## Protein content of rat R28 retinal cells (rows 1–233 of 4205)

R28 is an immortalized rat retinal precursor cell line used as a model of retinal ganglion cells, the neurons lost in glaucoma. Whole-cell extracts were taken from control cultures and from cultures exposed to oxidative stress, a suspected contributor to ganglion cell death. Both conditions are pooled here to describe what the cells contain.

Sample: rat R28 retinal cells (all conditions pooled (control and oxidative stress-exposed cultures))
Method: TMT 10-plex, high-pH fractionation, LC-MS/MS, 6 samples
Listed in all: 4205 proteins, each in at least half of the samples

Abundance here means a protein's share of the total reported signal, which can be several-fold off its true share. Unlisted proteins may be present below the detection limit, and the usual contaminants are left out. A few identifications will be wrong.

Protein disulfide-isomerase (Pdia3) [A0A8I6GAH4] [13000 ppm]
Histone H2B (Hist1h2bk) [G3V9C7] [9100 ppm]
H1.2 linker histone, cluster member (H1f2) [A0A0G2K654] [8800 ppm]
78 kDa glucose-regulated protein (Hspa5) [A0A8L2QDI1] [8200 ppm]
Calreticulin (Calr) [A0A8I5ZJB3] [6700 ppm]
Endoplasmin (Hsp90b1) [A0A0G2K4I4] [5700 ppm]
60 kDa heat shock protein, mitochondrial (Hspd1) [A0A482IDN3] [5200 ppm]
Myosin-9 (Myh9) [A0A8J8XU90] [4900 ppm]
Calnexin (Canx) [A0A8L2QK91] [4800 ppm]
Protein disulfide-isomerase A4 (Pdia4) [G3V6T7] [4800 ppm]
Protein disulfide-isomerase (P4hb) [A0A8I6A1R9] [4400 ppm]
Nuclear mitotic apparatus protein 1 (Numa1) [F1LW91] [4400 ppm]
Ribosome-binding protein 1 (Rrbp1) [F1M853] [4300 ppm]
Nucleolar and coiled-body phosphoprotein 1 (Nolc1) [A0A8L2QDL7] [4000 ppm]
Actin, cytoplasmic 2 (Actg1) [A0A0G2K3K2] [4000 ppm]
ATP synthase subunit alpha (Atp5a1) [A0A8I5ZXA2] [3800 ppm]
Nucleolin (Ncl) [A0A8I6A206] [3700 ppm]
Heterogeneous nuclear ribonucleoprotein U (Hnrnpu) [Q63555] [3700 ppm]
Spna2 protein (Sptan1) [Q6IRK8] [3600 ppm]
Heat shock cognate 71 kDa protein (Hspa8) [D4A4S3] [3500 ppm]
Structural maintenance of chromosomes protein (Smc3) [F1LQB2] [3400 ppm]
Vimentin (Vim) [G3V8C3] [3400 ppm]
Stress-70 protein, mitochondrial (Hspa9) [P48721] [3400 ppm]
Sodium/potassium-transporting ATPase subunit alpha (Atp1a1) [A0A8I5Y5B0] [3300 ppm]
Spectrin beta chain (Sptbn1) [G3V6S0] [3300 ppm]
Golgi apparatus protein 1 (Glg1) [G3V8G5] [3200 ppm]
60S ribosomal protein L13 (ENSRNOG00000062895) [A0A8I5ZNK4] [3200 ppm]
Heterogeneous nuclear ribonucleoprotein M (Hnrnpm) [F1LV13] [3100 ppm]
Aspartate aminotransferase (Got2) [A0A8L2Q7Q0] [3000 ppm]
AHNAK nucleoprotein (Ahnak) [A0A0G2JUA5] [2900 ppm]
proton-translocating NAD(P)(+) transhydrogenase (Nnt) [Q5BJZ3] [2800 ppm]
Elongation factor 1-alpha (LOC100360413) [M0R757] [2800 ppm]
Marker of proliferation Ki-67 (Mki67) [D4A0Y6] [2800 ppm]
Heterogeneous nuclear ribonucleoproteins A2/B1 (Hnrnpa2b1) [F1LNF1] [2700 ppm]
Myb-binding protein 1A (Mybbp1a) [A0A8L2UJN1] [2700 ppm]
Pre-mRNA processing factor 8, isoform CRA_a (Prpf8) [G3V6H2] [2700 ppm]
Nucleoprotein TPR (Tpr) [A0A8I6ALQ6] [2700 ppm]
Heat shock protein HSP 90-beta (Hsp90ab1) [A0A8I6AKS6] [2600 ppm]
Thyroid hormone receptor-associated protein 3 (Thrap3) [A0A8I5ZUG9] [2500 ppm]
Lamina-associated polypeptide 2, isoform beta (Tmpo) [A0A8I6GF99] [2500 ppm]
Laminin subunit beta 1 (Lamb1) [D3ZQN7] [2500 ppm]
Structural maintenance of chromosomes protein (Smc1a) [F1LSS1] [2500 ppm]
Hyou1 protein (Hyou1) [Q6P136] [2400 ppm]
SWI/SNF-related, matrix-associated, actin-dependent regulator of chromatin, subfamily a, member 5 (Smarca5) [A0A8I5ZQQ5] [2400 ppm]
enoyl-CoA hydratase (Hadha) [A0A8I6A8P4] [2400 ppm]
Glucosidase 2 subunit beta (Prkcsh) [B1WC34] [2400 ppm]
Heterogeneous nuclear ribonucleoprotein A3 (Hnrnpa3) [A0A8I5ZY44] [2400 ppm]
ATP synthase subunit beta (Atp5b) [G3V6D3] [2400 ppm]
Dolichyl-diphosphooligosaccharide--protein glycosyltransferase subunit 1 (Rpn1) [Q6P7A7] [2400 ppm]
UDP-glucose:glycoprotein glucosyltransferase 1 (Uggt1) [A0A8I5ZR75] [2400 ppm]
Matrin-3 (Matr3) [A0A0G2JSR7] [2300 ppm]
Laminin subunit gamma 1 (Lamc1) [F1MAA7] [2300 ppm]
Histone H3 (Hist2h3c2) [D3ZJ08] [2300 ppm]
Cytoskeleton-associated protein 4 (Ckap4) [D3ZH41] [2300 ppm]
Prohibitin (Phb2) [A0A0G2KB63] [2300 ppm]
Lamin-B1 (Lmnb1) [G3V7U4] [2300 ppm]
Mitochondrial fission regulator 2 (Bclaf1) [A0A8I5Y6Z0] [2300 ppm]
B-cell receptor-associated protein (Bcap31) [A0A8I5ZWB7] [2300 ppm]
Splicing factor proline and glutamine-rich (Sfpq) [Q4KM71] [2200 ppm]
Bromodomain adjacent to zinc finger domain protein 1B (Baz1b) [A0A8I6ALC2] [2200 ppm]
RNA helicase (Ddx17) [E9PT29] [2200 ppm]
U5 small nuclear ribonucleoprotein 200 kDa helicase (Snrnp200) [M3ZCQ2] [2200 ppm]
Sister chromatid cohesion protein PDS5 homolog B (Pds5b) [D3ZU56] [2100 ppm]
Cytoplasmic dynein 1 heavy chain 1 (Dync1h1) [M0R9X8] [2100 ppm]
Pyruvate kinase (Pkm) [A0A8L2Q7B9] [2000 ppm]
PC4 and SFRS1 interacting protein 1 (Psip1) [F1SW39] [2000 ppm]
Glutamyl-prolyl-tRNA synthetase (Eprs) [A0A8I6G8C4] [2000 ppm]
60S ribosomal protein L5 (Rpl5) [A0A8I6ARH8] [2000 ppm]
DNA topoisomerase 2 (Top2a) [A0A0G2JWP8] [2000 ppm]
Serpin H1 (Serpinh1) [Q5RJR9] [1900 ppm]
Integrin beta (Itgb1) [A0A8I6GKJ1] [1900 ppm]
Plectin (Plec) [A0A0G2JYZ5] [1900 ppm]
Probable ATP-dependent RNA helicase DDX5 (Ddx5) [Q6AYI1] [1900 ppm]
Peptidyl-prolyl cis-trans isomerase (Ppib) [A0A8I6GG55] [1900 ppm]
Serine/arginine repetitive matrix 2 (Srrm2) [A0A8I6GDZ4] [1900 ppm]
Filamin A (Flna) [A0A8I5ZV49] [1800 ppm]
DNA topoisomerase I (Top1) [A0A8I5Y067] [1800 ppm]
Protein disulfide-isomerase A6 (Pdia6) [A0A8I6G592] [1800 ppm]
Lupus La protein homolog (Ssb) [F7FK94] [1800 ppm]
Heterogeneous nuclear ribonucleoprotein R (Hnrnpr) [Q566E4] [1800 ppm]
glutamate dehydrogenase (Glud1) [A0A8I6AGI7] [1800 ppm]
60S ribosomal protein L4 (Rpl4) [Q6P3V9] [1700 ppm]
Histone H2A (Hist2h2aa2) [K7S2S2] [1700 ppm]
60S ribosomal protein L3 (Rpl3) [A0A8L2QVY8] [1700 ppm]
Plasminogen activator inhibitor 1 RNA-binding protein (Serbp1) [A0A8I6G6Q3] [1700 ppm]
Heterochromatin protein 1-binding protein 3 (Hp1bp3) [A0A096MKG6] [1700 ppm]
peptidylprolyl isomerase (Fkbp10) [Q5U2V1] [1700 ppm]
Stress-induced-phosphoprotein 1 (Stip1) [A0A8I6GI55] [1700 ppm]
Alpha glucosidase 2 alpha neutral subunit (Predicted) (Ganab) [D3ZAN3] [1600 ppm]
Clathrin heavy chain (Cltc) [A0A8I6AGZ0] [1600 ppm]
Acyl-CoA dehydrogenase family, member 10 (Aldh2) [F1LN88] [1600 ppm]
40S ribosomal protein S3a (LOC100365839) [M0R6L4] [1600 ppm]
Leucine-rich PPR motif-containing protein, mitochondrial (Lrpprc) [F1LM33] [1600 ppm]
DNA helicase (Chd4) [E9PU01] [1600 ppm]
Presequence protease, mitochondrial (Pitrm1) [D3ZUF9] [1600 ppm]
Large ribosomal subunit protein uL23 (Rpl23a) [B5DES1] [1600 ppm]
Splicing factor 3b, subunit 2 (Sf3b2) [D3ZMS1] [1600 ppm]
Aconitate hydratase, mitochondrial (Aco2) [A0A8I6AIF6] [1600 ppm]
Isocitrate dehydrogenase (Idh2) [A0A0G2JUF6] [1600 ppm]
NOP2 nucleolar protein (Nop2) [D4ACW1] [1500 ppm]
Voltage-dependent anion-selective channel protein 1 (Vdac1) [A0A8I6AKF7] [1500 ppm]
RCG55135, isoform CRA_b (Tln1) [G3V852] [1500 ppm]
Structural maintenance of chromosomes protein (Smc4) [A0A8I6GK63] [1500 ppm]
Myelin expression factor 2 (Myef2) [A0A0G2K402] [1500 ppm]
ADP/ATP translocase (Slc25a4) [Q6P9Y4] [1500 ppm]
Triosephosphate isomerase (Tpi1) [A0A8L2QAQ2] [1500 ppm]
ATP synthase subunit b (Atp5f1) [A0A8L2QWG8] [1500 ppm]
40S ribosomal protein S19 (Rps19l1) [A0A8L2QEH3] [1500 ppm]
Pre-mRNA-processing factor 40 homolog A (Prpf40a) [A0A8I5ZVI3] [1500 ppm]
Ribosomal protein (Rpl10a) [A0A8I6AEM1] [1500 ppm]
H1.3 linker histone, cluster member (LOC684828) [M0R7B4] [1500 ppm]
Tubulin alpha chain (Tuba1b) [A0A8L2RAD9] [1500 ppm]
procollagen-proline 4-dioxygenase (P4ha1) [A0A8L2QWJ8] [1400 ppm]
T-complex protein 1 subunit epsilon (Cct5) [A0A8I6GHD3] [1400 ppm]
Actin, aortic smooth muscle (Acta2) [A0A0G2K4M6] [1400 ppm]
Elongation factor Tu, mitochondrial (Tufm) [A0A8I5ZXD5] [1400 ppm]
Moesin (Msn) [A0A096MK30] [1400 ppm]
Transcription intermediary factor 1-beta (Trim28) [A0A8I6ADF3] [1400 ppm]
ATPase family, AAA domain-containing 3A (Atad3a) [A0A8I6AD85] [1400 ppm]
Kinectin 1 (Ktn1) [A0A8I6ACR7] [1400 ppm]
60S ribosomal protein L6 (Rpl6) [A0A8L2QIW0] [1400 ppm]
Prohibitin (LOC688815) [A0A8I5ZUY9] [1400 ppm]
Calumenin (Calu) [G3V6S3] [1400 ppm]
Myoferlin (Myof) [A0A0G2K695] [1400 ppm]
Dynamin-like 120 kDa protein, mitochondrial (Opa1) [A0A8I6A517] [1400 ppm]
Malate dehydrogenase (Mdh2) [A0A8I6ABC9] [1400 ppm]
Cytochrome c oxidase subunit 4 (Cox4i1) [A0A8I5ZUV1] [1400 ppm]
Structural maintenance of chromosomes protein (Smc2) [D4A5Q2] [1300 ppm]
Splicing factor 3A subunit 1 (Sf3a1) [D3ZQM0] [1300 ppm]
Lon protease homolog, mitochondrial (Lonp1) [A0A8I6AS66] [1300 ppm]
Catenin (Cadherin associated protein), alpha 1 (Ctnna1) [Q5U302] [1300 ppm]
Insulin-like growth factor 2 receptor (Igf2r) [A0A8I6AI55] [1300 ppm]
Acetyl-CoA acetyltransferase, mitochondrial (Acat1) [A0A8I6AA14] [1300 ppm]
Glyceraldehyde-3-phosphate dehydrogenase (Gapdh) [A0A8L2QM97] [1300 ppm]
Cell cycle and apoptosis regulator 2 (Ccar2) [F1LM55] [1300 ppm]
40S ribosomal protein S2 (Rps2-ps6) [O55215] [1300 ppm]
Heterogeneous nuclear ribonucleoprotein L (Hnrnpl) [F2Z3R2] [1300 ppm]
Splicing factor 3b, subunit 1 (Sf3b1) [G3V7T6] [1300 ppm]
Citrate synthase (Cs) [A0A8I6GLW2] [1300 ppm]
Mitochondrial import receptor subunit TOM70 (Tomm70a) [R9PXR4] [1200 ppm]
Nucleophosmin (Npm1) [A0A8L2Q2H9] [1200 ppm]
RCG30479, isoform CRA_b (Rpl7) [B0K031] [1200 ppm]
Alpha-actinin-4 (Actn4) [A0A8L2UKD4] [1200 ppm]
40S ribosomal protein S3a (Rps3a) [A0A8I6A843] [1200 ppm]
Microtubule-associated protein (Map4) [A0A8L2QPR2] [1200 ppm]
Heterogeneous nuclear ribonucleoprotein K (Hnrnpk) [A0A8L2QEP8] [1200 ppm]
Similar to High mobility group protein 2 (HMG-2) (LOC100911856) [D3ZN59] [1200 ppm]
Polypyrimidine tract-binding protein 1 (Ptbp1) [A0A8J8YFZ4] [1200 ppm]
Heat shock protein 75 kDa, mitochondrial (Trap1) [A0A8L2UI37] [1200 ppm]
Pre-mRNA-processing factor 6 (Linc00176) [A0A8I6AW80] [1200 ppm]
Non-histone chromosomal protein HMG-17 (LOC100360316) [A0A0G2K9F6] [1200 ppm]
TAR DNA-binding protein 43 (Tardbp) [A0A8I6GLU8] [1200 ppm]
Heterogeneous nuclear ribonucleoprotein U-like 2 (Hnrnpul2) [D4ABT8] [1200 ppm]
Arsenite-resistance protein 2 (Srrt) [A0A8I6AM26] [1200 ppm]
Serine/arginine-rich splicing factor 1 (Srsf1) [D4A9L2] [1200 ppm]
Heterogeneous nuclear ribonucleoprotein C (Hnrnpc) [A0A140TAI3] [1200 ppm]
RNA helicase (Ddx23) [G3V9M1] [1200 ppm]
Lamin A, isoform CRA_b (Lmna) [G3V8L3] [1200 ppm]
MICOS complex subunit MIC60 (Immt) [A0A0G2JVH4] [1200 ppm]
T-complex protein 1 subunit gamma (Cct3) [A0A8I6GKA7] [1200 ppm]
Heat shock 70 kDa protein 4 (Hspa4) [F1LRV4] [1200 ppm]
Elongation factor 2 (Eef2) [A0A8I6A8A4] [1200 ppm]
Scaffold attachment factor B1 (Safb) [A0A0G2JZI0] [1200 ppm]
CArG-binding factor A (Hnrnpab) [Q9QX80] [1200 ppm]
Nodal modulator 1 (Nomo1) [A0A8I5ZY21] [1200 ppm]
CDC5 cell division cycle 5-like (S. pombe) (Cdc5l) [B1WBQ0] [1100 ppm]
aldehyde dehydrogenase (NAD(+)) (Aldh7a1) [A0A8I6G8B0] [1100 ppm]
RAN-binding protein 2 (Ranbp2) [A0A8I5YC36] [1100 ppm]
Eukaryotic translation initiation factor 3 subunit A (Eif3a) [A0A8I6GJ08] [1100 ppm]
RNA helicase (Eif4a1) [Q6P3V8] [1100 ppm]
Transmembrane emp24 domain-containing protein 10 (Tmed10) [A0A8I6AIG7] [1100 ppm]
Cytoskeleton-associated protein 5 (Ckap5) [A0A8I6GB38] [1100 ppm]
40S ribosomal protein S13 (LOC683961) [M0RCY2] [1100 ppm]
CD166 antigen (Alcam) [A0A8L2UHD3] [1100 ppm]
Protein Red (Ik) [A0A0G2K5G9] [1100 ppm]
oxoglutarate dehydrogenase (succinyl-transferring) (Ogdh) [A0A8L2R156] [1100 ppm]
Electrogenic aspartate/glutamate antiporter SLC25A13, mitochondrial (Slc25a13) [A0A8I5ZK53] [1100 ppm]
14-3-3 protein epsilon (Ywhae) [A0A8I6AKE2] [1100 ppm]
Leucine-rich repeat-containing protein 59 (Lrrc59) [A0A8I6AVN3] [1100 ppm]
RCG37353, isoform CRA_b (Raly) [Q5PQR0] [1100 ppm]
Zinc finger protein 638 (Zfp638) [D4A0U3] [1100 ppm]
Annexin (Anxa6) [A0A8I5ZMD4] [1100 ppm]
Reticulocalbin 1 (Rcn1) [D3ZUB0] [1000 ppm]
Neural cell adhesion molecule 1 (Ncam1) [F1LNY3] [1000 ppm]
DnaJ homolog subfamily C member 3 (Dnajc3) [A0A1W2Q6P6] [1000 ppm]
Lman2 protein (Lman2) [B0BNG3] [1000 ppm]
60S ribosomal protein L29 (LOC686807) [A0A8L2Q7Y8] [1000 ppm]
Chaperonin-containing TCP1 subunit 6A (Cct6a) [A0A8I5ZY35] [1000 ppm]
T-complex protein 1 subunit delta (Cct4) [A0A8I5YC75] [1000 ppm]
DnaJ homolog subfamily B member 11 (Dnajb11) [A0A8I6AD26] [1000 ppm]
Calcium-transporting ATPase (Atp2a2) [A0A8L2QDW2] [1000 ppm]
protein disulfide-isomerase (Txndc5) [A0A8I6APN3] [1000 ppm]
Phosphoglycerate kinase (Pgk1) [A0A096MJL6] [1000 ppm]
Fructose-bisphosphate aldolase (Aldoa) [A0A8L2R123] [1000 ppm]
Myosin-10 (Myh10) [A0A8I6A5G4] [1000 ppm]
Coatomer subunit alpha (Copa) [B5DFK1] [1000 ppm]
Heterogeneous nuclear ribonucleoprotein A1 (Hnrnpa1) [A0A8I6ALC1] [1000 ppm]
Transferrin receptor protein 1 (Tfrc) [A0A8I6AS83] [1000 ppm]
DNA replication licensing factor MCM4 (Mcm4) [G3V681] [990 ppm]
General transcription factor II-I (Gtf2i) [A0A8I5ZRM5] [990 ppm]
High mobility group protein B1 (Hmgb1) [A0A8I6GBU6] [990 ppm]
Nuclear pore complex protein Nup93 (Nup93) [A0A8I6AH00] [980 ppm]
Alpha-mannosidase (Man2b1) [Q6P762] [980 ppm]
SWI/SNF-related, matrix-associated, actin-dependent regulator of chromatin, subfamily c, member 2 (Smarcc2) [D4A510] [970 ppm]
Annexin (Anxa1) [A0A8I6GKK9] [960 ppm]
Nuclease-sensitive element-binding protein 1-like (Ybx1) [A0A8I6GL75] [960 ppm]
U4/U6 small nuclear ribonucleoprotein Prp31 (Prpf31) [D3ZI68] [960 ppm]
Transketolase (Tkt) [A0A8I6AQ92] [960 ppm]
Serine hydroxymethyltransferase (Shmt2) [Q5U3Z7] [960 ppm]
Myeloid-derived growth factor (LOC501282) [A0A8I5YCH2] [960 ppm]
Electron transfer flavoprotein subunit beta (Etfb) [A0A8I6A6U0] [960 ppm]
Lysine--tRNA ligase (Kars1) [A0A8I5ZPX4] [950 ppm]
Similar to KIAA0648 protein (Predicted) (Pds5a) [A0A8L2Q0A3] [950 ppm]
60S ribosomal protein L7a (LOC100910109) [F1M013] [940 ppm]
Splicing factor 3b, subunit 3 (Sf3b3) [E9PT66] [940 ppm]
Cell division cycle and apoptosis regulator 1 (Ccar1) [A0A8I6A183] [940 ppm]
Adenylate kinase 2, mitochondrial (Ak2) [A0A0G2JSG6] [940 ppm]
Delta(14)-sterol reductase LBR (AABR07021955.1) [A0A8I6AEP6] [940 ppm]
Lamin B2 (Lmnb2) [D3ZLC1] [930 ppm]
DNA replication licensing factor MCM3 (Mcm3) [D3ZFP4] [930 ppm]
Isocitrate dehydrogenase (Idh3a) [F1LNF7] [930 ppm]
DNA-directed RNA polymerase subunit (Polr2a) [A0A8I6ASE2] [930 ppm]
IQ motif containing GTPase activating protein 1 (Predicted), isoform CRA_b (Iqgap1) [A0A8I6AJK7] [920 ppm]
Trifunctional enzyme subunit beta, mitochondrial (Hadhb) [A0A0G2K330] [920 ppm]
T-complex protein 1 subunit theta (Cct8) [D4ACB8] [910 ppm]
Filamin B (Flnb) [A0A0G2JXT8] [910 ppm]
Elongation factor G, mitochondrial (Gfm1) [A0A8L2ULJ1] [910 ppm]
Adipocyte plasma membrane-associated protein (Apmap) [A0A8L2Q3J0] [910 ppm]
SAFB-like, transcription modulator (Sltm) [A0A8I6AB75] [910 ppm]
Peptidyl-prolyl cis-trans isomerase (Ppia) [A0A0G2K1P0] [910 ppm]
RNA helicase (Dhx9) [D4A9D6] [910 ppm]
H(+)-transporting two-sector ATPase (Atp6v1a) [A0A1W2Q641] [900 ppm]
10 kDa heat shock protein, mitochondrial (Hspe1) [A0A0G2JTG1] [900 ppm]

Endoplasmic reticulum chaperones and folding enzymes (PDIA3, BiP, calreticulin, endoplasmin, calnexin, PDIA4) lead the list alongside histones and nucleolar proteins. The proliferation marker Ki-67 and cohesin subunits SMC1A and SMC3 rank high, consistent with a dividing immortalized line rather than mature neurons.